== Os03g0131300 (Os03g0131300 protein), Oryza sativa ==

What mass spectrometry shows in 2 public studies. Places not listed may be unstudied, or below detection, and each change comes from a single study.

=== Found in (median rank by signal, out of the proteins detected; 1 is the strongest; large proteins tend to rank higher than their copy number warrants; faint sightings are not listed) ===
seed: rank 2900 of 6000 (1 study)
leaf: rank 4000 of 7500 (1 study)

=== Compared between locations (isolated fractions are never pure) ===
seed vs leaf — Oryza sativa — 4.8-fold higher (n=3)